Title: Protein content of whole-cell lysates of wild-type Acinetobacter baumannii AB5075 [1-256 of 1794]

Acinetobacter baumannii AB5075 is a multidrug-resistant clinical isolate widely used as a model for this hospital pathogen. Wild-type cells were grown overnight in LB broth at room temperature without shaking, which keeps the strain in its capsulated opaque phase. Whole-cell lysates were separated on a gel, digested with trypsin and analysed by label-free mass spectrometry.

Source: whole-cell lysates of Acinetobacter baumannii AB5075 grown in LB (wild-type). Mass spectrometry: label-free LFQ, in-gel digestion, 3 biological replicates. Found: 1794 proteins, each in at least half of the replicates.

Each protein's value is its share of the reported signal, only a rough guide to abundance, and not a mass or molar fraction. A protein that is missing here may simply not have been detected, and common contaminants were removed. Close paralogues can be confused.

ompA (OmpA family protein) [W6RU67]: 3.5%; tufB_2 (Elongation factor Tu) [A0A081H5Y7]: 1.8%; rplL (50S ribosomal protein L7/L12) [V5VHN5]: 1.6%; rplA (50S ribosomal protein L1) [V5VH86]: 1.3%; dnaK (Chaperone protein DnaK) [A0A0D5YNP4]: 1.1%; cpn60 (60 kDa chaperonin) [V5VAH2]: 1.1%; yiaD_2 (OmpA/MotB domain protein) [V5VG76]: 1.1%; rpsD (30S ribosomal protein S4) [V5V961]: 1%; OXA-23 (Beta-lactamase OXA-23) [Q9L4P2]: 1%; mdh (Malate dehydrogenase) [V5VB88]: 0.97%; rpsB (30S ribosomal protein S2) [V5VBC2]: 0.95%; atpD (ATP synthase subunit beta) [V5VHQ6]: 0.91%; rpsG (30S ribosomal protein S7) [V5VG47]: 0.87%; ABUW_0166 (Outer membrane protein) [A0A0B9W7U0]: 0.86%; tig (Trigger factor) [V5VGL2]: 0.84%.
tsf (Elongation factor Ts) [V5VAW7]: 0.81%; rpoA (DNA-directed RNA polymerase subunit alpha) [V5V9Q1]: 0.74%; rplE (50S ribosomal protein L5) [V5VB41]: 0.73%; rpsC (30S ribosomal protein S3) [V5V9N0]: 0.66%; blaGES-11 (Beta-lactamase) [C5HUY1]: 0.65%; rplS (50S ribosomal protein L19) [V5V9B5]: 0.65%; rpsE (30S ribosomal protein S5) [V5VB46]: 0.64%; aceE (Pyruvate dehydrogenase E1 component) [V5V8S6]: 0.64%; carO (Carbapenem-associated resistance protein) [C0L0K5]: 0.63%; ABUW_2868 (Heat shock protein) [A0A0E1JMR4]: 0.61%; katE (Catalase) [A0A0E1JRA6]: 0.6%; rpsM (30S ribosomal protein S13) [V5VB52]: 0.57%; atpA (ATP synthase subunit alpha) [V5VJ37]: 0.54%; rplR (50S ribosomal protein L18) [V5V9P3]: 0.54%; gltA (Citrate synthase) [V5V9Y8]: 0.54%.
rplD (50S ribosomal protein L4) [V5V9M5]: 0.54%; rplN (50S ribosomal protein L14) [V5V9N8]: 0.53%; A7M79_14355 (DUF2171 domain-containing protein) [V5VBM8]: 0.52%; rplK (50S ribosomal protein L11) [V5VH51]: 0.51%; fusA (Elongation factor G) [V5VFS5]: 0.51%; acnB (Aconitate hydratase B) [V5VBJ4]: 0.51%; rpoB (DNA-directed RNA polymerase subunit beta) [Q20HS3]: 0.51%; sucD (Succinate--CoA ligase) [A0A0Q1DNT0]: 0.51%; ABUW_2433 (KGG domain-containing protein) [A0A0D5YIK7]: 0.5%; sucC (Succinate--CoA ligase) [V5VBY1]: 0.48%; wecC (UDP-N-acetyl-D-mannosamine dehydrogenase) [A0A0D5YNL6]: 0.48%; rplM (50S ribosomal protein L13) [V5V9P9]: 0.48%; rpsH (30S ribosomal protein S8) [V5V952]: 0.48%; rplF (50S ribosomal protein L6) [A0A059ZGZ2]: 0.47%; rplJ (50S ribosomal protein L10) [V5VIV0]: 0.47%.
rpsJ (30S ribosomal protein S10) [V5V940]: 0.46%; rplC (50S ribosomal protein L3) [V5V9M8]: 0.46%; rplX (50S ribosomal protein L24) [V5V9N7]: 0.45%; bfmR (BfmR) [Q2VSW6]: 0.44%; rpsI (30S ribosomal protein S9) [V5VBA5]: 0.43%; rplI (50S ribosomal protein L9) [A0A1A5UJ33]: 0.43%; rplO (50S ribosomal protein L15) [V5V957]: 0.42%; ABUW_3829 (UDP-N-acetylglucosamine 2-epimerase (Non-hydrolyzing)) [A0A0D5YNH4]: 0.41%; sucB (Dihydrolipoyllysine-residue succinyltransferase component of 2-oxoglutarate dehydrogenase complex) [A0A0D5YFF8]: 0.39%; rpsK (30S ribosomal protein S11) [V5V9J7]: 0.39%; bamA (Outer membrane protein assembly factor BamA) [A0A0D8F481]: 0.38%; etfA (Electron transfer flavoprotein subunit alpha) [X2KZW3]: 0.38%; rpsA (30S ribosomal protein S1) [V5VDL1]: 0.37%; nlpE (Copper homeostasis protein) [A0A059ZIQ0]: 0.37%; rpoC (DNA-directed RNA polymerase subunit beta) [A0A059ZHD8]: 0.36%.
atpF (ATP synthase subunit b) [V5VHG5]: 0.35%; rpsS (30S ribosomal protein S19) [V5V944]: 0.35%; rpsP (30S ribosomal protein S16) [V5V9E8]: 0.35%; pckG (Phosphoenolpyruvate carboxykinase) [A0A0D5YEI2]: 0.34%; ndk (Nucleoside diphosphate kinase) [V5VIC4]: 0.34%; hfq (RNA-binding protein Hfq) [V5VC31]: 0.34%; ilvD (Dihydroxy-acid dehydratase) [A0A0E1JJ30]: 0.34%; deaD (ATP-dependent RNA helicase) [V5V915]: 0.33%; rpsQ (30S ribosomal protein S17) [V5V948]: 0.33%; idh (Isocitrate dehydrogenase) [A0A0D5YEX2]: 0.33%; rpsF (30S ribosomal protein S6) [V5VDC6]: 0.32%; sodB (Superoxide dismutase) [V5VAU8]: 0.32%; aceF (Dihydrolipoamide acetyltransferase component of pyruvate dehydrogenase complex) [A0A0D5YDY1]: 0.32%; tal (Transaldolase) [A0A0D5YHN3]: 0.31%; rpmB (50S ribosomal protein L28) [V5VIG4]: 0.31%.
ABUW_0826 (DcaP-like protein) [A0A0B9X9I7]: 0.3%; rplV (50S ribosomal protein L22) [A0A0X3QXR9]: 0.3%; rplB (50S ribosomal protein L2) [V5V9H7]: 0.3%; sdhA_2 (Succinate dehydrogenase flavoprotein subunit) [V5VBX8]: 0.29%; rplQ (50S ribosomal protein L17) [V5V9Q2]: 0.29%; ABUW_2724 (Protein tolA) [A0A0D5YKU8]: 0.29%; adeK (AdeK) [Q24LT6]: 0.29%; eno (Enolase) [V5VCM0]: 0.29%; bfrD_1 (Putative TonB-dependent receptor BfrD) [A0A0D5YME8]: 0.29%; clpB (Chaperone protein ClpB) [V5VGK1]: 0.27%; ftsZ (Cell division protein FtsZ) [V5V8B6]: 0.27%; A7M79_09305 (Uncharacterized protein) [V5VAT1]: 0.27%; rplU (50S ribosomal protein L21) [V5VAG5]: 0.27%; efp (Elongation factor P) [V5VBC5]: 0.27%; etfB (Electron transfer flavoprotein beta-subunit) [A0A0E4HMY3]: 0.26%.
ahpC_2 (Alkyl hydroperoxide reductase subunit C) [A0A0D5YER4]: 0.26%; A7M79_17730 (Tetratricopeptide repeat family protein) [V5VDR1]: 0.26%; fabI (Enoyl-[acyl-carrier-protein] reductase) [A0A077GA87]: 0.26%; typA (GTP-binding protein TypA) [A0A059ZL92]: 0.25%; rplP (50S ribosomal protein L16) [V5VB35]: 0.25%; sucA (2-oxoglutarate dehydrogenase E1 component) [V5V9Z3]: 0.25%; rplT (50S ribosomal protein L20) [V5VGC9]: 0.25%; fbaA (Fructose-1,6-bisphosphate aldolase) [V5VDS0]: 0.24%; ettA (ABC transporter ATP-binding protein) [V5VAP2]: 0.24%; ppiB (Peptidyl-prolyl cis-trans isomerase) [V5VC36]: 0.24%; lpdA (Dihydrolipoyl dehydrogenase) [A0A077GKK9]: 0.24%; fabB_1 (3-oxoacyl-[acyl-carrier-protein] synthase 1) [V5VFT6]: 0.24%; nusA (Transcription termination/antitermination protein NusA) [V5VGZ9]: 0.24%; glyA2 (Serine hydroxymethyltransferase) [V5VBJ2]: 0.23%; yfiO (Outer membrane protein assembly factor BamD) [A0A0C2LLC6]: 0.23%.
fabG_9 (3-oxoacyl-[acyl-carrier-protein] reductase) [V5VHN7]: 0.23%; ABUW_2440 (Surface antigen) [A0A0D5YIU7]: 0.23%; ompW (OmpW family protein) [A0A0D5YMU6]: 0.23%; ABUW_0724 (Long-chain fatty acid transporter) [A0A0D5YDU5]: 0.23%; rpsL (30S ribosomal protein S12) [V5VG96]: 0.23%; lon (Lon protease) [V5VFS9]: 0.22%; hupB (DNA-binding protein HU) [V5VDU0]: 0.22%; ABUW_2898 (Capsule assembly Wzi family protein) [A0A0D5YK63]: 0.22%; prc (Carboxy-protease) [V5VH43]: 0.22%; rpsU (30S ribosomal protein S21) [V5VD51]: 0.22%; clpP (ATP-dependent Clp protease proteolytic subunit) [V5VGN1]: 0.22%; cspG (Cold shock-like protein CspG) [A0A1A5UUC6]: 0.21%; pal (Peptidoglycan-associated protein) [V5VAD5]: 0.21%; cspV (Cold shock protein) [V5VGD1]: 0.21%; rplY (50S ribosomal protein L25) [A0A0D5YKE4]: 0.21%.
ppsA (Phosphoenolpyruvate synthase) [V5VBF2]: 0.21%; ilvC (Ketol-acid reductoisomerase (NADP(+))) [V5VH15]: 0.2%; ABUW_2554 (DUF333 domain-containing protein) [A0A0D5YK56]: 0.2%; nrdA (Vitamin B12-dependent ribonucleotide reductase) [V5VGK0]: 0.2%; wza (Polysaccharide export protein) [A0A0D5YNU0]: 0.2%; atpG (ATP synthase gamma chain) [V5VHZ7]: 0.2%; ABUW_3064 (EcsC protein family protein) [A0A0D5YKN0]: 0.2%; adk (Adenylate kinase) [V5VFN0]: 0.2%; infB (Translation initiation factor IF-2) [V5VH30]: 0.2%; oprB_1 (Porin) [V5V9Z5]: 0.2%; secB (Protein-export protein SecB) [V5VIB6]: 0.2%; slyD (Peptidyl-prolyl cis-trans isomerase) [V5VAW9]: 0.2%; ubiE (Ubiquinone/menaquinone biosynthesis C-methyltransferase UbiE) [V5VGY4]: 0.19%; ftsH (ATP-dependent zinc metalloprotease FtsH) [A0A059ZND5]: 0.19%; dsbA (Thiol:disulfide interchange protein) [A0A0D5YNX0]: 0.19%.
gyrB (DNA gyrase subunit B) [A0A0D5YCW0]: 0.19%; surA (Chaperone SurA) [A0A077GP18]: 0.19%; glyS (Glycine--tRNA ligase beta subunit) [A0A0D5YCX5]: 0.19%; guaB_2 (Inosine-5-monophosphate dehydrogenase) [A0A059ZJE9]: 0.19%; dapD (2,3,4,5-tetrahydropyridine-2,6-dicarboxylate N-succinyltransferase) [V5VB11]: 0.19%; aspS (Aspartate--tRNA(Asp/Asn) ligase) [N0A5J2]: 0.19%; macA_2 (Efflux RND transporter periplasmic adaptor subunit) [Q2FD63]: 0.18%; acnA (Aconitate hydratase) [A0A0D5YLG1]: 0.18%; purA (Adenylosuccinate synthetase) [A0A0Q1T6Y1]: 0.18%; rpmD (50S ribosomal protein L30) [V5V9J2]: 0.18%; pnp (Polyribonucleotide nucleotidyltransferase) [V5VH92]: 0.18%; fkpA (Peptidyl-prolyl cis-trans isomerase) [N0A965]: 0.18%; hemF (Coproporphyrinogen oxidase) [A0A0D5YE19]: 0.17%; ompR (Chemotaxis protein CheY) [V5VAN8]: 0.17%; bamB (Outer membrane protein assembly factor BamB) [V5VGU9]: 0.17%.
ABUW_4003 (Toxin) [U5QBG2]: 0.17%; dat (Diaminobutyrate--2-oxoglutarate aminotransferase) [A0A0D5YGI0]: 0.17%; rplW (50S ribosomal protein L23) [V5VB30]: 0.17%; ribH (6,7-dimethyl-8-ribityllumazine synthase) [V5V8Q6]: 0.17%; ABUW_0375 (Uncharacterized protein) [A0A0D5YEL0]: 0.17%; rpoD (RNA polymerase sigma factor RpoD) [V5V9Y3]: 0.17%; glnA (Glutamine synthetase) [A0A090B781]: 0.16%; ykuD (ErfK/YbiS/YcfS/YnhG family) [V5VBD5]: 0.16%; rho (Transcription termination factor Rho) [V5VGW1]: 0.16%; recA (Protein RecA) [V5VDZ0]: 0.16%; ptrA (Insulinase family protein) [A0A0D5YFS0]: 0.16%; adeI (AdeA/AdeI family multidrug efflux RND transporter periplasmic adaptor subunit) [Q2FD95]: 0.16%; dacC (D-alanyl-D-alanine carboxypeptidase) [G1C735]: 0.16%; ABUW_2679 (DUF4142 domain-containing protein) [A0A0D5YKI0]: 0.16%; rpsO (30S ribosomal protein S15) [V5VHH3]: 0.16%.
pgk (Phosphoglycerate kinase) [A0A086HXS4]: 0.15%; mltD (Lytic transglycosylase) [A0A098SHF8]: 0.15%; rpsN (30S ribosomal protein S14) [V5V9I6]: 0.15%; accD (Acetyl-coenzyme A carboxylase carboxyl transferase subunit beta) [V5VA37]: 0.15%; A7M90_14370 (LemA) [V5V8S0]: 0.15%; mscL (Large-conductance mechanosensitive channel) [V5V9K7]: 0.15%; lysM (BON domain protein) [V5VG70]: 0.15%; ABUW_3729 (Glutathione peroxidase) [A0A0D5YN74]: 0.14%; A7M79_16015 (Ribosomal subunit interface protein) [V5V8V8]: 0.14%; accA (Acetyl-coenzyme A carboxylase carboxyl transferase subunit alpha) [V5VGE4]: 0.14%; mqo (Probable malate:quinone oxidoreductase) [V5VFL1]: 0.14%; ppiD (Peptidylprolyl isomerase) [A0A0E1JKW1]: 0.14%; skp (OmpH family outer membrane protein) [V5VCL3]: 0.14%; clpX (ATP-dependent Clp protease ATP-binding subunit ClpX) [V5VID9]: 0.14%; sdhB (Succinate dehydrogenase iron-sulfur subunit) [V5VAD3]: 0.13%.
ssb (Single-stranded DNA-binding protein) [V5V910]: 0.13%; ABUW_3524 (Uncharacterized protein/domain associated with GTPases) [A0A0D8G7I6]: 0.13%; carB (Carbamoyl-phosphate synthase large chain) [A0A081H230]: 0.13%; nuoG (NADH-quinone oxidoreductase) [A0A098SGG9]: 0.13%; minD (Site-determining protein) [V5VG33]: 0.13%; lolA (Outer-membrane lipoprotein carrier protein) [V5VBV8]: 0.13%; argC (N-acetyl-gamma-glutamyl-phosphate reductase) [A0A0D5YIE2]: 0.13%; cyoA (Ubiquinol oxidase subunit 2) [A0A0D5YHQ6]: 0.12%; rpsR (30S ribosomal protein S18) [V5VBZ8]: 0.12%; ABUW_0099 (SCP-2 sterol transfer family protein) [A0A0D5YD49]: 0.12%; purC (Phosphoribosylaminoimidazole-succinocarboxamide synthase) [V5VA59]: 0.12%; bfr_1 (Bacterioferritin) [V5V9E0]: 0.12%; A7M90_13550 (Conserved TM helix family protein) [A0A090BC42]: 0.12%; purB (Adenylosuccinate lyase) [A0A0D5YFW7]: 0.12%; pepN (Aminopeptidase N) [A0A0D5YHJ1]: 0.12%.
ABUW_2293 (Polyisoprenoid-binding protein) [V5XWY4]: 0.12%; glcB (Malate synthase G) [A0A059ZRX9]: 0.12%; trxA (Thioredoxin) [V5VGM8]: 0.12%; metQ_1 (Lipoprotein) [V5VBC3]: 0.12%; mlaC (Putative phospholipid-binding protein MlaC) [V5V9K9]: 0.12%; sodC (Superoxide dismutase) [A0A0D8G9Q7]: 0.12%; ABUW_1379 (Signal peptide) [A0A059ZQH3]: 0.12%; gdh (Glutamate dehydrogenase) [A0A0D5YEI5]: 0.12%; aspA (Fumarase C family protein) [A0A0B4A3C4]: 0.12%; gltX (Glutamate--tRNA ligase) [A0A059ZGG1]: 0.12%; yciK (KR domain protein) [V5VI41]: 0.11%; ydaD (General stress protein 39) [V5VEG3]: 0.11%; valS (Valine--tRNA ligase) [A0A0D5YFU1]: 0.11%; hom_1 (Homoserine dehydrogenase) [V5VIY3]: 0.11%; fumA (Fumarate hydratase class I) [V5VGK8]: 0.11%.
aphA6 (APH(3)-VI family aminoglycoside O-phosphotransferase) [G1D8S2]: 0.11%; argG (Argininosuccinate synthase) [A0A0M3FU75]: 0.11%; fadA_1 (3-ketoacyl-CoA thiolase) [A0A059ZM33]: 0.11%; guaA (GMP synthase [glutamine-hydrolyzing]) [A0A0R1BBX7]: 0.11%; fadB (Fatty acid oxidation complex subunit alpha) [A0A0D5YMY7]: 0.11%; atpE (ATP synthase subunit c) [V5VHR0]: 0.11%; acdB1 (Acyl-CoA dehydrogenase) [A0A0D5YF57]: 0.11%; arfA (OmpA family protein) [A0A0D5YJK8]: 0.11%; proS (Proline--tRNA ligase) [A0A0D5YEW0]: 0.11%; serA (Acetohydroxy acid isomeroreductase, catalytic domain protein) [V5V9G0]: 0.11%; uvrA (UvrABC system protein A) [A0A0D8FGA4]: 0.11%; fimA (Fimbrial protein) [A0A0D5YCX7]: 0.11%; nuoC (NADH-quinone oxidoreductase subunit C/D) [V5VG36]: 0.11%; lysS (Lysine--tRNA ligase) [A0A0D5YL45]: 0.11%; ahcY (Adenosylhomocysteinase) [A0A077GNR7]: 0.11%.
frr (Ribosome-recycling factor) [V5VCD9]: 0.1%; glmM (Phosphoglucosamine mutase) [A0A059ZEY9]: 0.1%; rpsT (30S ribosomal protein S20) [V5VDE9]: 0.1%; gap (Glyceraldehyde-3-phosphate dehydrogenase) [A0A059ZNN8]: 0.1%; ABUW_3685 (Outer membrane porin, OprD family) [A0A059ZTU7]: 0.1%; groS (10 kDa chaperonin) [A0A154DV90]: 0.1%; rpmA (50S ribosomal protein L27) [V5VAI5]: 0.1%; ychF (Ribosome-binding ATPase YchF) [V5VDU5]: 0.1%; yugI (General stress protein 13) [A0A0D5YDR7]: 0.1%; ostA (LPS-assembly protein LptD) [A0A0D5YI30]: 0.099%; cat1 (Acetyl-CoA hydrolase) [V5V964]: 0.099%; ABUW_0263 (Uncharacterized protein) [A0A0D5YDS1]: 0.098%; bfr (Bacterioferritin) [T2HRY3]: 0.098%; prlC (Oligopeptidase A) [A0A0D5YE26]: 0.097%; rne (Ribonuclease E) [A0A0D5YMK5]: 0.097%.
clcD_1 (Carboxymethylenebutenolidase) [A0A086I3M2]: 0.097%; obg [V5VAV5]: 0.097%; gdhB2 (Quinoprotein glucose dehydrogenase) [A0A0D5YHX0]: 0.097%; araT (Aminotransferase) [A0A0D5YMA2]: 0.096%; dapA_4 (4-hydroxy-tetrahydrodipicolinate synthase) [V5V809]: 0.096%; aspC (Aminotransferase) [A0A0D5YGC7]: 0.095%; ABUW_0615 (Vitamin B12 receptor) [A0A0D5YDN7]: 0.094%; cpo (Alpha/beta hydrolase) [A0A0D5YH31]: 0.094%; A7M79_17680 (UPF0234 protein A7M79_17680) [V5V9C0]: 0.094%; loiP (M48 family metallopeptidase) [V5VEU8]: 0.094%; trpB (Tryptophan synthase beta chain) [A0A090B7K5]: 0.094%; argS (Arginine--tRNA ligase) [V5VI16]: 0.093%; ABUW_5010 (Septicolysin) [B2C6S4]: 0.091%; nuoB (NADH-quinone oxidoreductase subunit B) [V5VG30]: 0.09%; prs (Ribose-phosphate pyrophosphokinase) [A0A0Q1HQY9]: 0.089%.
dsbC1 (Thiol:disulfide interchange protein) [A0A0D5YLV7]: 0.088%.

The major outer membrane protein OmpA leads the list, followed by elongation factor Tu, many ribosomal proteins and the chaperones DnaK and GroEL (60 kDa chaperonin), as expected for a growing bacterium. The carbapenem-hydrolysing beta-lactamase OXA-23, a GES-type beta-lactamase and the carbapenem-associated porin CarO also rank high, in line with this strain's resistance profile.